# Type I interferon versus untreated USP18-knockout human HAP1 cells: proteome (1 to 178 of 356)

USP18-knockout HAP1 cells, which lack the main enzyme that removes ISG15 from proteins and restrains interferon receptor signalling, were treated with interferon alpha-2a for 48 hours or left untreated. Their whole-cell proteomes were then compared. Parental HAP1 cells show little response to this dose, whereas the knockout cells stop growing and begin to die.

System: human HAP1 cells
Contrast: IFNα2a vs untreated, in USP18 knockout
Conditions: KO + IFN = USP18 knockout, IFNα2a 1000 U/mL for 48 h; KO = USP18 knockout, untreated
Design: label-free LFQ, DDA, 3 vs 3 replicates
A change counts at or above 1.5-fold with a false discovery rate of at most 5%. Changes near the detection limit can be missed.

Of 2639 proteins compared, 216 were higher and 140 lower in “KO + IFN” than in “KO”.

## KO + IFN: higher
GBP1 (Guanylate-binding protein 1) [P32455]: 810×, 3/3 agree; IFI16 (Gamma-interferon-inducible protein 16) [Q16666]: 64×, 3/3 agree; EHD4 (EH domain-containing protein 4) [Q9H223]: 30×, 3/3 agree; IFIT5 (Interferon-induced protein with tetratricopeptide repeats 5) [Q13325]: 23×, 3/3 agree; WARS1 (Tryptophan--tRNA ligase, cytoplasmic) [P23381]: 16×, 3/3 agree; PARP14 (Protein mono-ADP-ribosyltransferase PARP14) [Q460N5]: 12×, 3/3 agree; SAMHD1 (Deoxynucleoside triphosphate triphosphohydrolase SAMHD1) [Q9Y3Z3]: 11×, 3/3 agree; ERAP1 (Endoplasmic reticulum aminopeptidase 1) [Q9NZ08]: 9.9×, 3/3 agree; B2M (Beta-2-microglobulin) [P61769]: 9.9×, 3/3 agree; LGALS3BP (Galectin-3-binding protein) [Q08380]: 6.7×, 3/3 agree; POMP (Proteasome maturation protein) [Q9Y244]: 5.9×, 3/3 agree; LIMA1 (LIM domain and actin-binding protein 1) [Q9UHB6]: 5.4×, 3/3 agree; TRIM22 (E3 ubiquitin-protein ligase TRIM22) [Q8IYM9]: 4.9×, 3/3 agree; PSME1 (Proteasome activator complex subunit 1) [Q06323]: 4.8×, 3/3 agree; LAP3 (Cytosol aminopeptidase) [P28838]: 4.5×, 3/3 agree; PSME2 (Proteasome activator complex subunit 2) [Q9UL46]: 4.1×, 3/3 agree; OGFR (Opioid growth factor receptor) [Q9NZT2]: 3.9×, 3/3 agree; PNPT1 (Polyribonucleotide nucleotidyltransferase 1, mitochondrial) [Q8TCS8]: 3.6×, 3/3 agree; CNP (2',3'-cyclic-nucleotide 3'-phosphodiesterase) [P09543]: 3.5×, 3/3 agree; RNF114 (E3 ubiquitin-protein ligase RNF114) [Q9Y508]: 3.3×, 3/3 agree; DNM2 (Dynamin-2) [P50570]: 3.2×, 3/3 agree; DCTN5 (Dynactin subunit 5) [Q9BTE1]: 3×, 3/3 agree; EIF2AK2 (Interferon-induced, double-stranded RNA-activated protein kinase) [P19525]: 3×, 3/3 agree; DCP1A (mRNA-decapping enzyme 1A) [Q9NPI6]: 3×, 3/3 agree; NAPA (Alpha-soluble NSF attachment protein) [P54920]: 2.9×, 3/3 agree.
ADPRS (ADP-ribosylhydrolase ARH3) [Q9NX46]: 2.9×, 3/3 agree; CMTR1 (Cap-specific mRNA (nucleoside-2'-O-)-methyltransferase 1) [Q8N1G2]: 2.8×, 3/3 agree; DNPEP (Aspartyl aminopeptidase) [Q9ULA0]: 2.8×, 3/3 agree; PAPSS1 (Bifunctional 3'-phosphoadenosine 5'-phosphosulfate synthase 1) [O43252]: 2.8×, 3/3 agree; RNASEH2C (Ribonuclease H2 subunit C) [Q8TDP1]: 2.6×, 3/3 agree; TRIM25 (E3 ubiquitin/ISG15 ligase TRIM25) [Q14258]: 2.6×, 3/3 agree; HSPA1B/HSPA1A (Heat shock 70 kDa protein 1B) [P0DMV9]: 2.5×, 3/3 agree; NAMPT (Nicotinamide phosphoribosyltransferase) [P43490]: 2.5×, 3/3 agree; SH3GLB1 (Endophilin-B1) [Q9Y371]: 2.5×, 3/3 agree; MCAM (Cell surface glycoprotein MUC18) [P43121]: 2.5×, 3/3 agree; LMNA (Prelamin-A/C) [P02545]: 2.5×, 3/3 agree; USP15 (Ubiquitin carboxyl-terminal hydrolase 15) [Q9Y4E8]: 2.4×, 3/3 agree; GSTO1 (Glutathione S-transferase omega-1) [P78417]: 2.4×, 3/3 agree; FADD (FAS-associated death domain protein) [Q13158]: 2.4×, 3/3 agree; USP11 (Ubiquitin carboxyl-terminal hydrolase 11) [P51784]: 2.4×, 3/3 agree; ADAR (Double-stranded RNA-specific adenosine deaminase) [P55265]: 2.3×, 3/3 agree; CRYM (Ketimine reductase mu-crystallin) [Q14894]: 2.3×, 3/3 agree; IFI30 (Gamma-interferon-inducible lysosomal thiol reductase) [P13284]: 2.3×, 3/3 agree; THUMPD1 (THUMP domain-containing protein 1) [Q9NXG2]: 2.2×, 3/3 agree.

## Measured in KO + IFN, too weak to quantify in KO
ISG15 (Ubiquitin-like protein ISG15) [P05161]: 3/3 replicates; OAS2 (2'-5'-oligoadenylate synthase 2) [P29728]: 3/3 replicates; IFIT1 (Antiviral innate immune response effector IFIT1) [P09914]: 3/3 replicates; HERC5 (E3 ISG15--protein ligase HERC5) [Q9UII4]: 3/3 replicates; UBE2L6 (Ubiquitin/ISG15-conjugating enzyme E2 L6) [O14933]: 3/3 replicates; NT5C3A (Cytosolic 5'-nucleotidase 3A) [Q9H0P0]: 3/3 replicates; IFIH1 (Interferon-induced helicase C domain-containing protein 1) [Q9BYX4]: 3/3 replicates; CMPK2 (UMP-CMP kinase 2, mitochondrial) [Q5EBM0]: 3/3 replicates; MX2 (Interferon-induced GTP-binding protein Mx2) [P20592]: 3/3 replicates; OAS1 (2'-5'-oligoadenylate synthase 1) [P00973]: 3/3 replicates; SAMD9 (Sterile alpha motif domain-containing protein 9) [Q5K651]: 3/3 replicates; LGALS9 (Galectin-9) [O00182]: 3/3 replicates; IFITM1/IFITM2/IFITM3 (Interferon-induced transmembrane protein 1) [P13164]: 3/3 replicates; PARP10 (Protein mono-ADP-ribosyltransferase PARP10) [Q53GL7]: 3/3 replicates; CXCL10 (C-X-C motif chemokine 10) [P02778]: 3/3 replicates; TDRD7 (Tudor domain-containing protein 7) [Q8NHU6]: 3/3 replicates; IFI35 (Interferon-induced 35 kDa protein) [P80217]: 3/3 replicates; GMPR (GMP reductase 1) [P36959]: 3/3 replicates; SP110 (Sp110 nuclear body protein) [Q9HB58]: 3/3 replicates; STAT1 (Signal transducer and activator of transcription 1-alpha/beta) [P42224]: 3/3 replicates; HPSE (Heparanase) [Q9Y251]: 3/3 replicates; ISG20 (Interferon-stimulated gene 20 kDa protein) [Q96AZ6]: 3/3 replicates.
TRIM21 (E3 ubiquitin-protein ligase TRIM21) [P19474]: 3/3 replicates; NMI (N-myc-interactor) [Q13287]: 3/3 replicates; APOL2 (Apolipoprotein L2) [Q9BQE5]: 3/3 replicates; DDX60 (Probable ATP-dependent RNA helicase DDX60) [Q8IY21]: 3/3 replicates; TAP2 (Antigen peptide transporter 2) [Q03519]: 3/3 replicates; NUB1 (NEDD8 ultimate buster 1) [Q9Y5A7]: 3/3 replicates; PSMB10 (Proteasome subunit beta type-10) [P40306]: 3/3 replicates; UBA7 (Ubiquitin-like modifier-activating enzyme 7) [P41226]: 3/3 replicates; DHX58 (ATP-dependent RNA helicase DHX58) [Q96C10]: 3/3 replicates; RSAD2 (S-adenosylmethionine-dependent nucleotide dehydratase RSAD2) [Q8WXG1]: 3/3 replicates; SP100 (Nuclear autoantigen Sp-100) [P23497]: 3/3 replicates; SHFL (Shiftless antiviral inhibitor of ribosomal frameshifting protein) [Q9NUL5]: 3/3 replicates; PRKD2 (Serine/threonine-protein kinase D2) [Q9BZL6]: 3/3 replicates; OPTN (Optineurin) [Q96CV9]: 3/3 replicates; ABCD1 (ATP-binding cassette sub-family D member 1) [P33897]: 3/3 replicates; PML (Protein PML) [P29590]: 3/3 replicates; IRF7 (Interferon regulatory factor 7) [Q92985]: 3/3 replicates; IRF9 (Interferon regulatory factor 9) [Q00978]: 3/3 replicates; DDX60L (Probable ATP-dependent RNA helicase DDX60-like) [Q5H9U9]: 3/3 replicates; CASP8 (Caspase-8) [Q14790]: 3/3 replicates; CIAO2B (Cytosolic iron-sulfur assembly component 2B) [Q9Y3D0]: 3/3 replicates; NADK (NAD kinase) [O95544]: 3/3 replicates.
GBP4 (Guanylate-binding protein 4) [Q96PP9]: 3/3 replicates.

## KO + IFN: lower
H1-2 (Histone H1.2) [P16403]: 3.5×, 3/3 agree; MDN1 (Midasin) [Q9NU22]: 3.2×, 3/3 agree; HMGN4 (High mobility group nucleosome-binding domain-containing protein 4) [O00479]: 2.9×, 3/3 agree; NT5DC2 (5'-nucleotidase domain-containing protein 2) [Q9H857]: 2.8×, 2/2 agree; H1-3 (Histone H1.3) [P16402]: 2.8×, 3/3 agree; OTX2 (Homeobox protein OTX2) [P32243]: 2.6×, 2/2 agree; MDC1 (Mediator of DNA damage checkpoint protein 1) [Q14676]: 2.5×, 3/3 agree; TOP2A (DNA topoisomerase 2-alpha) [P11388]: 2.4×, 3/3 agree; ACO1 (Cytoplasmic aconitate hydratase) [P21399]: 2.3×, 3/3 agree; UBA52 (Ubiquitin-ribosomal protein eL40 fusion protein) [P62987]: 2.2×, 3/3 agree; H2AC21 (Histone H2A type 2-B) [Q8IUE6]: 2.2×, 3/3 agree; VBP1 (Prefoldin subunit 3) [P61758]: 2.2×, 3/3 agree; DCLK1 (Serine/threonine-protein kinase DCLK1) [O15075]: 2.1×, 3/3 agree; PSMB6 (Proteasome subunit beta type-6) [P28072]: 2.1×, 3/3 agree.
LAGE3 (EKC/KEOPS complex subunit LAGE3) [Q14657]: 2.1×, 3/3 agree; BTF3 (Transcription factor BTF3) [P20290]: 2×, 2/2 agree; RPLP1 (Large ribosomal subunit protein P1) [P05386]: 2×, 3/3 agree; H1-4 (Histone H1.4) [P10412]: 2×, 3/3 agree; VAT1 (Synaptic vesicle membrane protein VAT-1 homolog) [Q99536]: 2×, 3/3 agree; H3C15 (Histone H3.2) [Q71DI3]: 2×, 3/3 agree; AHNAK (Neuroblast differentiation-associated protein AHNAK) [Q09666]: 1.9×, 3/3 agree; DLGAP5 (Disks large-associated protein 5) [Q15398]: 1.9×, 2/2 agree; YTHDC2 (3'-5' RNA helicase YTHDC2) [Q9H6S0]: 1.9×, 3/3 agree; H4C1 (Histone H4) [P62805]: 1.9×, 3/3 agree; TOP2B (DNA topoisomerase 2-beta) [Q02880]: 1.8×, 3/3 agree; TMA7 (Translation machinery-associated protein 7) [Q9Y2S6]: 1.8×, 3/3 agree; GNG12 (Guanine nucleotide-binding protein G(I)/G(S)/G(O) subunit gamma-12) [Q9UBI6]: 1.8×, 3/3 agree; SPTBN1 (Spectrin beta chain, non-erythrocytic 1) [Q01082]: 1.8×, 3/3 agree.
GPD1L (Glycerol-3-phosphate dehydrogenase 1-like protein) [Q8N335]: 1.8×, 2/2 agree; HMGN2 (Non-histone chromosomal protein HMG-17) [P05204]: 1.8×, 3/3 agree; NDUFA8 (NADH dehydrogenase [ubiquinone] 1 alpha subcomplex subunit 8) [P51970]: 1.8×, 3/3 agree; PRKDC (DNA-dependent protein kinase catalytic subunit) [P78527]: 1.8×, 3/3 agree; PEG10 (Retrotransposon-derived protein PEG10) [Q86TG7]: 1.8×, 3/3 agree; CISD1 (CDGSH iron-sulfur domain-containing protein 1) [Q9NZ45]: 1.8×, 3/3 agree; SEPTIN11 (Septin-11) [Q9NVA2]: 1.8×, 3/3 agree; SP1 (Transcription factor Sp1) [P08047]: 1.7×, 3/3 agree; GOT2 (Aspartate aminotransferase, mitochondrial) [P00505]: 1.7×, 3/3 agree; LBR (Delta(14)-sterol reductase LBR) [Q14739]: 1.7×, 3/3 agree; RO60 (RNA-binding protein RO60) [P10155]: 1.7×, 3/3 agree; OAT (Ornithine aminotransferase, mitochondrial) [P04181]: 1.7×, 3/3 agree; HSD17B12 (Very-long-chain 3-oxoacyl-CoA reductase) [Q53GQ0]: 1.7×, 3/3 agree; ATP5MF/PTCD1 (ATP synthase F(0) complex subunit f, mitochondrial) [P56134]: 1.6×, 3/3 agree.
STMN1 (Stathmin) [P16949]: 1.6×, 3/3 agree; H2BC14/H2BC15/H2BC9/… (Histone H2B type 1-M) [Q99879]: 1.6×, 3/3 agree.

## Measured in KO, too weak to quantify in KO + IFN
ZC3H7B (Zinc finger CCCH domain-containing protein 7B) [Q9UGR2]: 3/3 replicates; MYL6 (Myosin light polypeptide 6) [P60660]: 3/3 replicates; SACS (Sacsin) [Q9NZJ4]: 3/3 replicates; MKI67 (Proliferation marker protein Ki-67) [P46013]: 3/3 replicates; SCD (Stearoyl-CoA desaturase) [O00767]: 3/3 replicates; MFAP1 (Microfibrillar-associated protein 1) [P55081]: 3/3 replicates; DDX41 (Probable ATP-dependent RNA helicase DDX41) [Q9UJV9]: 3/3 replicates; BUD23 (18S rRNA (guanine-N(7))-methyltransferase) [O43709]: 3/3 replicates; SLC7A1 (High affinity cationic amino acid transporter 1) [P30825]: 3/3 replicates; NUSAP1 (Nucleolar and spindle-associated protein 1) [Q9BXS6]: 3/3 replicates.
LIG3 (DNA ligase 3) [P49916]: 3/3 replicates; ARL6IP5 (PRA1 family protein 3) [O75915]: 3/3 replicates; MORF4L1 (Mortality factor 4-like protein 1) [Q9UBU8]: 3/3 replicates; ZC3HAV1L (Zinc finger CCCH-type antiviral protein 1-like) [Q96H79]: 3/3 replicates; HELLS (Lymphoid-specific helicase) [Q9NRZ9]: 3/3 replicates; SLC4A7 (Sodium bicarbonate cotransporter 3) [Q9Y6M7]: 3/3 replicates; SKIC3 (Superkiller complex protein 3) [Q6PGP7]: 3/3 replicates; USP22 (Ubiquitin carboxyl-terminal hydrolase 22) [Q9UPT9]: 3/3 replicates; BPHL (Serine hydrolase BPHL) [Q86WA6]: 3/3 replicates; DCAF13 (DDB1- and CUL4-associated factor 13) [Q9NV06]: 3/3 replicates.
STAM (Signal transducing adapter molecule 1) [Q92783]: 3/3 replicates; CLN6 (Ceroid-lipofuscinosis neuronal protein 6) [Q9NWW5]: 3/3 replicates; CDK6 (Cyclin-dependent kinase 6) [Q00534]: 3/3 replicates; ACOT13 (Acyl-coenzyme A thioesterase 13) [Q9NPJ3]: 3/3 replicates; CHMP2A (Charged multivesicular body protein 2a) [O43633]: 3/3 replicates; WRAP53 (Telomerase Cajal body protein 1) [Q9BUR4]: 3/3 replicates; HIP1 (Huntingtin-interacting protein 1) [O00291]: 3/3 replicates; BIRC6 (Dual E2 ubiquitin-conjugating enzyme/E3 ubiquitin-protein ligase BIRC6) [Q9NR09]: 3/3 replicates; LPGAT1 (Acyl-CoA:lysophosphatidylglycerol acyltransferase 1) [Q92604]: 3/3 replicates; NDUFA3 (NADH dehydrogenase [ubiquinone] 1 alpha subcomplex subunit 3) [O95167]: 3/3 replicates.
NAP1L5 (Nucleosome assembly protein 1-like 5) [Q96NT1]: 3/3 replicates; KGD4 (Alpha-ketoglutarate dehydrogenase component 4) [P82909]: 3/3 replicates; ZNF330 (Zinc finger protein 330) [Q9Y3S2]: 3/3 replicates; POLE2 (DNA polymerase epsilon subunit 2) [P56282]: 3/3 replicates; NTHL1 (Endonuclease III-like protein 1) [P78549]: 3/3 replicates; AK3 (GTP:AMP phosphotransferase AK3, mitochondrial) [Q9UIJ7]: 3/3 replicates; AURKB (Aurora kinase B) [Q96GD4]: 3/3 replicates; BPTF (Nucleosome-remodeling factor subunit BPTF) [Q12830]: 3/3 replicates; EPB41L5 (Band 4.1-like protein 5) [Q9HCM4]: 3/3 replicates; HMG20A (High mobility group protein 20A) [Q9NP66]: 3/3 replicates.
TMX2 (Thioredoxin-related transmembrane protein 2) [Q9Y320]: 3/3 replicates; DBR1 (Lariat debranching enzyme) [Q9UK59]: 3/3 replicates; PHF8 (Histone lysine demethylase PHF8) [Q9UPP1]: 3/3 replicates; HMGA2 (High mobility group protein HMGI-C) [P52926]: 3/3 replicates; GPC1 (Glypican-1) [P35052]: 3/3 replicates.

Interferon induces a broad antiviral programme: ISG15 and its ligase HERC5, OAS1, OAS2, MX2, RSAD2, IFIT proteins, IFITM proteins, galectin-9, GBP1, IFI16, and immunoproteasome and antigen-processing proteins such as PSME1, PSME2, B2M and ERAP1. Proteins tied to proliferation and chromatin, including Ki-67, TOP2A, BUB1B, NUSAP1 and linker histones, decrease, which fits the arrest of these cells under interferon.